# Xenopus laevis bcap31.L – Endoplasmic reticulum transmembrane protein [A0A8J0U7C6]

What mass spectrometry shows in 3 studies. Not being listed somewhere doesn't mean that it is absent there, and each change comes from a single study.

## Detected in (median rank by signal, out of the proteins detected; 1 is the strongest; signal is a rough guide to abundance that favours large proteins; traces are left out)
animal cap blastomeres: #510 of 740 (1 study)
oocytes: #3500 of 5100 (1 study)

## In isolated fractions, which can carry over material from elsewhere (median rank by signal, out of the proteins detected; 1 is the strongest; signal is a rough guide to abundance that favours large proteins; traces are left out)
egg extract, sucrose gradient fraction: #320 of 2000 (1 study)